## Nhlrc2 – NHL repeat-containing protein 2 in Mus musculus [Q8BZW8]

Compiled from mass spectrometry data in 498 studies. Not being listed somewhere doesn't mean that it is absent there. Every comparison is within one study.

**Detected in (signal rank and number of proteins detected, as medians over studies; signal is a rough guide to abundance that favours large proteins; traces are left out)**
• saliva  no. 440 of 2700 (1 study)
• glomeruli  no. 890 of 9700 (1 study)
• reticulocytes  no. 440 of 2000 (1 study)
• blood myeloid cells  no. 1000 of 6000 (1 study)
• spinal cord macrophages  no. 1200 of 8400 (1 study)
• nucleus pulposus  no. 930 of 4300 (1 study)
• B16-F10 cells  no. 1300 of 7400 (1 study)
• granulosa cells  no. 870 of 3200 (1 study)
• NSC-34 cells  no. 1200 of 6300 (1 study)
• podocytes  no. 1200 of 5500 (2 studies, 960 to 1500)
• large intestine  no. 1400 of 7300 (1 study)
• lung fibroblasts  no. 1500 of 7100 (1 study)
• colon (Mus musculus with Citrobacter rodentium)  no. 1200 of 4700 (1 study)
• spermatocytes  no. 1500 of 7000 (1 study)
• thoracic aorta  no. 1600 of 7900 (1 study)
• ML-1 cells  no. 1500 of 7000 (1 study)
• heart left ventricle  no. 1300 of 5000 (3 studies, 920 to 1700)
• left atrium  no. 1400 of 5300 (2 studies, 1300 to 1500)
• right atrium  no. 1400 of 5500 (2 studies, 1200 to 1700)
• adipose tissue  no. 1600 of 6500 (1 study)
• bone marrow  no. 1700 of 7600 (2 studies, 1400 to 1900)
• MIN6 cells  no. 1800 of 8300 (1 study)
• LM3 cells  no. 1500 of 5800 (1 study)
• lens fiber cells  no. 980 of 2300 (1 study)
• bone marrow inflammatory monocytes  no. 1700 of 6700 (1 study)
• gonadal adipose tissue  no. 1700 of 6400 (1 study)
• full-grown oocytes  no. 1300 of 3800 (2 studies, 1200 to 1400)
• small cell lung cancer cells  no. 1600 of 5700 (1 study)
• hepatocytes  no. 1900 of 7600 (3 studies, 1600 to 4900)
• Th2 cells  no. 1800 of 7200 (2 studies, 1400 to 2200)
• spinal cord stem cell cultures  no. 1500 of 4900 (1 study)
• late 2-cell embryo  no. 1600 of 5200 (2 studies, 1400 to 1900)
• mini-oocytes  no. 1700 of 6000 (1 study)
• blood progenitor cells  no. 2000 of 8300 (1 study)
• MH22a cells  no. 1800 of 6300 (1 study)
• ovary  no. 1900 of 6900 (2 studies, 1800 to 2000)
• iKras PDAC cells  no. 1600 of 5100 (1 study)
• cardiac endothelial cells  no. 1100 of 2100 (1 study)
• heart infarct border zone  no. 1200 of 2900 (1 study)
• cortical astrocytes  no. 1900 of 6500 (1 study)
• cortico-hippocampal neurons  no. 1400 of 3800 (1 study)
• lens  no. 1300 of 3100 (2 studies)
• lung  no. 1800 of 5800 (17 studies, middle half 1500 to 1900)
• cortex  no. 1900 of 6700 (1 study)
• spinal cord  no. 1700 of 5400 (2 studies, 1600 to 1900)
• pericytes  no. 1700 of 5000 (1 study)
• left ventricle  no. 1700 of 4800 (5 studies, 1100 to 2100)
• kidney glomerulus  no. 2300 of 8800 (1 study)
• peripheral nerve  no. 1300 of 2900 (1 study)
• lymph node T cells  no. 2100 of 7000 (1 study)
• MII oocytes  no. 1800 of 5200 (3 studies, 1600 to 2000)
• sciatic nerve  no. 1800 of 5500 (6 studies, 1100 to 2800)
• oocytes  no. 1500 of 3700 (3 studies, 1200 to 3000)
• right ventricle  no. 1800 of 4900 (3 studies, 1200 to 2300)
• midbrain  no. 1800 of 5100 (1 study)
• cardiac outflow tract  no. 2000 of 6200 (1 study)
• thymus  no. 2200 of 7800 (3 studies, 1800 to 2900)
• pancreatic islets  no. 2100 of 7200 (4 studies, 1900 to 2600)
• subcutaneous adipose tissue  no. 2000 of 6200 (2 studies)
• lung neutrophils  no. 1600 of 4000 (2 studies, 1500 to 1700)
• brown adipose tissue  no. 1900 of 5300 (6 studies, 930 to 2400)
• heart  no. 1700 of 4200 (26 studies, middle half 1300 to 1900)
• bone marrow neutrophils  no. 1700 of 4100 (2 studies, 1500 to 1900)
• CLU177 cells  no. 1700 of 4100 (1 study)
• distal colon  no. 2000 of 6000 (1 study)
• spleen  no. 2100 of 6600 (11 studies, middle half 1600 to 2200)
• mIMCD-3 cells  no. 1900 of 5100 (2 studies, 1800 to 2000)
• late 1-cell embryo  no. 1900 of 5200 (2 studies, 1800 to 2000)
• quadriceps muscle  no. 1700 of 4200 (2 studies, 1300 to 2200)
• visceral adipose tissue  no. 2100 of 6300 (2 studies, 2100 to 2200)
• thalamus  no. 2500 of 8800 (1 study)
• small intestine  no. 2100 of 6000 (2 studies, 1700 to 2400)
• naive CD4+ T cells  no. 1800 of 4500 (1 study)
• bEnd.3 cells  no. 2000 of 5300 (2 studies, 1900 to 2100)
• glomerulus  no. 2100 of 6100 (3 studies, 1000 to 2500)
• AML cells  no. 2000 of 5600 (1 study)
• lung tumor  no. 1900 of 5000 (2 studies, 1800 to 2100)
• jejunum  no. 2400 of 7600 (2 studies, 2200 to 2600)
• morula  no. 1800 of 4300 (2 studies, 1700 to 1900)
• 8-cell embryo  no. 1700 of 3900 (2 studies, 1600 to 1800)
• microglia  no. 2200 of 6100 (8 studies, middle half 1500 to 2400)
• Paneth cells (Mus musculus with Salmonella enterica)  no. 1900 of 4600 (1 study)
• pancreatic cancer organoids  no. 2000 of 5100 (1 study)
• preosteoclasts  no. 2100 of 5600 (1 study)
• cecum  no. 1800 of 4200 (1 study)
• cultured microglia  no. 2400 of 7000 (1 study)
• small intestine epithelium  no. 2000 of 4900 (1 study)
• pancreas  no. 2400 of 7400 (2 studies, 2400 to 2500)
• proximal colon  no. 2200 of 5900 (1 study)
• submandibular gland  no. 1800 of 3900 (1 study)
• embryonic fibroblasts  no. 2200 of 5900 (22 studies, middle half 1800 to 2400)
• neuroblastoma tumor  no. 2600 of 8200 (2 studies, 2300 to 2900)
• aorta  no. 1900 of 4400 (3 studies, 1700 to 1900)
• kidney medullary cells  no. 1900 of 4200 (1 study)
• reprogrammed hepatocytes  no. 1800 of 3800 (1 study)
• oocytes and preimplantation embryos  no. 1500 of 2600 (1 study)
• pancreatic epithelial cells  no. 2100 of 5400 (1 study)
• dorsal root ganglion  no. 2600 of 7900 (3 studies, 2500 to 3800)
• MPC3 cells  no. 1500 of 2500 (1 study)
• pluripotent stem cells  no. 2400 of 7000 (1 study)
• activated CD4+ T cells  no. 2000 of 4600 (2 studies, 1800 to 2100)
• naive CD8+ T cells  no. 2000 of 4700 (2 studies, 1500 to 2500)
• forebrain  no. 2600 of 7600 (1 study)
• Ba/F3 cells  no. 2100 of 4900 (3 studies, 1900 to 2200)
• lung adenocarcinoma cells  no. 2200 of 5500 (1 study)
• B cells  no. 2400 of 6800 (2 studies, 2300 to 2600)
• round spermatids  no. 2500 of 7000 (1 study)
• rectus femoris muscle  no. 1600 of 2700 (1 study)
• TtT/GF cells  no. 1300 of 2000 (1 study)
• MutuDC cells  no. 2400 of 6400 (1 study)
• stomach  no. 2600 of 7700 (3 studies, 1700 to 3200)
• muscle-tendon junction  no. 1800 of 3400 (1 study)
• tenocytes  no. 2400 of 6200 (1 study)
• AML12 cells  no. 1900 of 4100 (3 studies, 1800 to 2100)
• liver  no. 2200 of 5300 (65 studies, middle half 1900 to 2500)
• bone marrow-derived macrophages  no. 2400 of 6300 (6 studies, 1800 to 3100)
• LLC cells  no. 2300 of 5500 (1 study)
• sublingual gland  no. 1900 of 3900 (1 study)
• cortical neurons (Mus musculus with West Nile virus)  no. 2100 of 4800 (1 study)
• alveolar type 2 cells  no. 1900 of 3700 (1 study)
• astrocytes  no. 2500 of 6800 (2 studies, 2400 to 2600)
• T cells  no. 2400 of 6100 (3 studies, 1900 to 3700)
• epididymal white adipose tissue  no. 2300 of 5500 (4 studies, 2000 to 2900)
• spermatogonia  no. 2400 of 5900 (2 studies, 1700 to 3100)
• neural retina  no. 2400 of 6200 (2 studies, 1700 to 3200)
• activated B cells  no. 2700 of 7800 (2 studies, 2700 to 2800)
• E0771 cells  no. 2400 of 6000 (1 study)
• Paneth cells  no. 2100 of 4600 (1 study)
• splenic red pulp macrophages  no. 2500 of 6400 (1 study)
• CD4+ T cells  no. 2600 of 7100 (7 studies, 1900 to 3600)
• spleen T cells  no. 1800 of 3300 (1 study)
• hepatoma cells  no. 2900 of 8600 (1 study)
• liver endothelial cells  no. 2000 of 4100 (1 study)
• inhibitory forebrain neurons  no. 1900 of 3800 (1 study)
• muscle stem cells  no. 2400 of 5800 (2 studies, 1800 to 3000)
• B16 cells  no. 2400 of 5600 (1 study)
• posterior presomitic mesoderm  no. 2700 of 7400 (1 study)
• forearm bone  no. 2500 of 6400 (1 study)
• kidney  no. 2400 of 5800 (20 studies, middle half 2000 to 2600)
• muscle  no. 1900 of 3500 (1 study)
• colon  no. 1900 of 3700 (10 studies, middle half 1700 to 2100)
• colon epithelial cells  no. 2400 of 5800 (4 studies, 1700 to 3300)
• NIH-3T3 cells  no. 2200 of 4900 (7 studies, 1400 to 4400)
• natural killer cells  no. 2200 of 4600 (2 studies, 1500 to 2800)
• femur  no. 2500 of 6200 (1 study)
• embryonic cerebral cortex  no. 2500 of 6200 (2 studies, 2400 to 2700)
• cancer-associated fibroblasts  no. 2400 of 5500 (1 study)
• GT1-7 cells  no. 2000 of 3700 (1 study)
• peritoneal exudate cells  no. 2200 of 4700 (1 study)
• blastocyst  no. 2200 of 4400 (3 studies, 1900 to 3000)
• soleus muscle  no. 2200 of 4800 (5 studies, 1200 to 2600)
• anterior presomitic mesoderm  no. 2800 of 7500 (1 study)
• diaphragm  no. 2600 of 6100 (1 study)
• ileum  no. 2600 of 6100 (1 study)
• 1-cell embryo  no. 1600 of 2500 (1 study)
• retina  no. 2200 of 4500 (9 studies, middle half 1500 to 2900)
• preMegE bone marrow progenitors  no. 2100 of 4200 (1 study)
• testis  no. 2800 of 7200 (5 studies, 2200 to 3900)
• blood basophils  no. 2000 of 3700 (1 study)
• neural progenitor cells  no. 2300 of 4600 (2 studies, 1500 to 3000)
• neural stem cells  no. 2700 of 6500 (2 studies, 1100 to 4300)
• gastric epithelial cells  no. 2200 of 4400 (1 study)
• lineage-negative bone marrow cells  no. 2100 of 4000 (1 study)
• immortalized bone marrow-derived macrophages  no. 2400 of 5100 (3 studies, 960 to 3000)
• liver sinusoidal endothelial cells  no. 2700 of 6500 (1 study)
• Hepa 1-6 cells  no. 3000 of 7800 (1 study)
• paw skin  no. 2800 of 6900 (2 studies, 2800 to 2900)
• somites  no. 3000 of 7500 (1 study)
• CD8+ T cells  no. 2800 of 6800 (9 studies, middle half 2200 to 3100)
• cerebrospinal fluid  no. 1800 of 2800 (1 study)
• primary myoblasts  no. 2700 of 6000 (1 study)
• N9 microglia  no. 2800 of 6300 (1 study)
• pelvis  no. 2700 of 6100 (1 study)
• immortalized macrophages  no. 2400 of 4900 (1 study)
• synovial fluid cells  no. 2000 of 3100 (1 study)
• cerebral cortex  no. 2900 of 6900 (6 studies, 2100 to 4400)
• peritoneal mast cells  no. 2400 of 4700 (1 study)
• alveolar macrophages  no. 2200 of 4000 (1 study)
• spinal cord neural stem cells  no. 2600 of 5400 (1 study)
• preCFU-E bone marrow progenitors  no. 2300 of 4400 (1 study)
• embryo  no. 2600 of 5400 (2 studies, 1900 to 3300)
• cytotoxic T cells  no. 2900 of 6600 (5 studies, 2500 to 3200)
• spleen B cells  no. 2800 of 5900 (2 studies, 2300 to 3200)
• intestine  no. 2800 of 6000 (4 studies, 1700 to 3500)
• RAW264.7 cells  no. 2700 of 5500 (2 studies, 2600 to 2800)
• C2C12 cells  no. 2800 of 6100 (2 studies, 2700 to 3000)
• circle of Willis  no. 2300 of 4000 (1 study)
• brain endothelial cells  no. 2900 of 6400 (2 studies, 2600 to 3300)
• induced regulatory T cells  no. 2300 of 3800 (1 study)
• retinal progenitor cells  no. 2500 of 4700 (1 study)
• embryo head  no. 3200 of 7400 (1 study)
• kidney tubules  no. 2900 of 6100 (2 studies, 2500 to 3300)
• IMG microglial cells  no. 3300 of 7700 (2 studies, 3000 to 3500)
• fibroblasts  no. 3400 of 7900 (1 study)
• skin fibroblasts  no. 2800 of 5400 (1 study)
• CGR8 cells  no. 2900 of 6000 (1 study)
• Neuro-2a cells  no. 3200 of 7200 (2 studies, 1800 to 4700)
• gastruloids  no. 2700 of 5000 (1 study)
• γδT17 cells  no. 3000 of 6100 (1 study)
• BV-2 cells  no. 3000 of 6200 (3 studies, 2400 to 3800)
• bone marrow pro/pre-B cells  no. 2500 of 4200 (1 study)
• hippocampus  no. 2900 of 5700 (16 studies, middle half 2600 to 3700)
• gastrocnemius muscle  no. 2500 of 4100 (3 studies, 2000 to 2900)
• brain  no. 3000 of 6000 (26 studies, middle half 2400 to 3600)
• Hoxb8-derived neutrophils  no. 2500 of 3900 (1 study)
• skeletal muscle  no. 2400 of 3800 (8 studies, middle half 2200 to 2600)
• peritoneal macrophages  no. 3300 of 6800 (1 study)
• calvaria  no. 2700 of 4600 (1 study)
• subcutaneous white adipose tissue  no. 3100 of 6100 (3 studies, 2000 to 3600)
• pancreatic cancer cells  no. 3400 of 7100 (1 study)
• gonadal white adipocytes  no. 3600 of 7600 (1 study)
• MEF cells  no. 2900 of 5100 (1 study)
• cortical neurons  no. 3200 of 6200 (4 studies, 2500 to 4600)
• hypothalamus  no. 3300 of 6300 (5 studies, 2000 to 4400)
• embryonic stem cells  no. 2900 of 5000 (18 studies, middle half 2800 to 3100)
• activated splenocytes  no. 3000 of 5000 (1 study)
• T-cell blasts  no. 2700 of 4100 (1 study)
• mast cells  no. 3500 of 6600 (1 study)
• intestinal crypts  no. 2800 of 4100 (1 study)
• intestinal epithelial cells  no. 3700 of 7300 (1 study)
• calvarial osteoblasts  no. 3000 of 4800 (1 study)
• bone marrow monocytes  no. 2800 of 4100 (1 study)
• hippocampal neurons  no. 3800 of 7300 (2 studies, 3600 to 3900)
• cerebellum  no. 3600 of 6500 (4 studies, 2200 to 3900)
• frontal cortex  no. 2900 of 4200 (1 study)
• J774A.1 cells  no. 3600 of 5900 (1 study)
• intestinal organoids  no. 3400 of 5300 (2 studies, 3000 to 3900)
• corpus callosum  no. 3400 of 5100 (2 studies, 3000 to 3700)
• prefrontal cortex  no. 3800 of 6200 (3 studies, 3100 to 4100)
• hematopoietic progenitor cells  no. 4000 of 6600 (1 study)
• BMA3.1A7 cells  no. 3700 of 5500 (1 study)
• striatum  no. 3800 of 5700 (5 studies, 1800 to 5100)
• colon epithelium (Mus musculus with Citrobacter rodentium)  no. 4000 of 6300 (1 study)
• head  no. 3900 of 5800 (1 study)
• Th17 cells  no. 4100 of 6000 (1 study)
• primary neurons  no. 5200 of 9200 (1 study)
• mammary xenograft tumor (Homo sapiens with Mus musculus)  no. 5600 of 8100 (1 study)

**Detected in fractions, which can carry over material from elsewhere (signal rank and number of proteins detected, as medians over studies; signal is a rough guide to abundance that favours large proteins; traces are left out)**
• brain endothelial cells, extracellular vesicles  no. 110 of 4900 (1 study)
• heart left ventricle, soluble fraction  no. 940 of 3800 (1 study)
• bone marrow neutrophils, neutrophil extracellular traps  no. 1100 of 4600 (1 study)
• bone marrow, cytoplasm  no. 1500 of 7300 (1 study)
• lung, nuclear extract  no. 1700 of 7400 (1 study)
• liver, cytoplasm  no. 1800 of 6600 (1 study)
• gonadal white adipocytes, culture medium  no. 1900 of 6900 (1 study)
• brain microvessels, microvascular fragments  no. 2400 of 9100 (1 study)
• cerebral cortex, synaptoneurosomes  no. 2400 of 8600 (1 study)

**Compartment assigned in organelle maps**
• cytoplasm  liver

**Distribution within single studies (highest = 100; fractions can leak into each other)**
• podocytes 100, mesangial cells 24, glomerular endothelial cells 21
• lung 100, spleen 95, large intestine 86, heart 76, down to skeletal muscle 36
• sciatic nerve 100, dorsal root ganglion 62, paw skin 46, dorsal spinal cord 42
• fractions of neural stem cells: cytosol 100, whole 51, nucleus 22

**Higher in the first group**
• FOXO inhibitor vs none, both with L-carnitine under mTOR inhibitor for 5 days — single pre-implantation mouse embryos — 1.6x (n=5)
• Beng50 vs untreated, wild-type cells — cultured mouse cells with wild-type ZNG1 — 1.6x (n=4)
• day 4 neutrophils vs day 0 progenitors, control cells — neutrophils differentiated from mouse Hoxb8 cells for 4 days vs mouse Hoxb8 cell-derived progenitors, before differentiation — 1.9x (n=3)
• hepatocyte-specific Atg7 knockout vs control — cytoplasmic fraction of livers from 3-month-old C57BL/6 mice — 2x
• Neisseria OMVs (50 µg/mL, 24 h) vs PBS — mouse macrophages in culture — 2x (n=3)
• valinomycin vs vehicle — mouse NIH-3T3 fibroblasts — 2x (n=3)
• Mov10l1 conditional knockout vs littermate control — testes of adult mice — 2.4x (n=5)

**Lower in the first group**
• anti-IgM + IL-4 (40 h) vs naive — B cells purified from lymph nodes of adult C57BL/6 mice — 1.6x (n=3)
• pair feeding vs vehicle in the HFpEF model — blood plasma of aged female C57BL/6J mice — 18x (n=6)
• wild-type C. rodentium-attached cells (6 dpi) vs uninfected — EpCAM+ colonic epithelial cells sorted from distal colon of C57BL/6 mice — 2.5x (n=3)
• CRM12 C. rodentium-attached cells (6 dpi) vs uninfected — EpCAM+ colonic epithelial cells sorted from distal colon of C57BL/6 mice — 2.4x (n=3)
• CYLD-deficient vs wild-type, day 3 of reprogramming — mouse embryonic fibroblasts and early iPSC colonies during reprogramming with Yamanaka factors — 1.7x (n=3)
• CYLD-deficient vs wild-type, day 4 of reprogramming — mouse embryonic fibroblasts and early iPSC colonies during reprogramming with Yamanaka factors — 1.9x (n=3)
• wild-type Citrobacter rodentium infection vs uninfected — intestinal epithelial cells isolated from the colon of mice — 1.8x (n=2)
• 4F mini-oocytes (day 21) vs in vivo fully grown oocytes — oocyte-like cells (mini-oocytes) induced in culture from mouse embryonic stem cells vs fully grown oocytes collected from ovaries of mice — 1.7x (n=3)
• zygotene vs leptotene spermatocytes — sorted male germ cells from mouse testis — 1.7x (n=3)
• smooth muscle-specific LRP1 knockout vs wild type — superior mesenteric artery of 14-week-old mice — quantified only in wild type (n=4)

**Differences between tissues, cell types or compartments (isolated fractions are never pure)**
• liver vs brain — Mus musculus — 1.3x higher (n=2)
• liver vs brain — Mus musculus — 1.4x higher (n=2)
• lung vs liver, ZT7 — Mus musculus nuclear extract — 3.3x higher (n=3)
• nucleus vs whole cell input — mouse neural stem cells — 2.3x lower (n=4)
• nucleus vs cytosol — mouse neural stem cells — 4.6x lower (n=4)
• podocytes vs endothelial cells — Mus musculus — 4.7x higher (n=5)
• exosomes vs parental cell lysate — Mus musculus T-cell blasts — 5.1x higher (n=3)

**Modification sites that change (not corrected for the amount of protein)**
• Y403 phosphorylation (Q8BZW8): HBSS starvation (1 h) vs fed DMEM, in ULK1-re-expressing cells — ULK1/ULK2 double knockout mouse embryonic fibroblasts — 1.5x higher (n=5)
• Y403 phosphotyrosine (Q8BZW8): Fgfr2 lacking exon 18 vs full-length Fgfr2 — mouse NMuMG mammary epithelial cells stably expressing the indicated construct — 5.2x lower (n=3)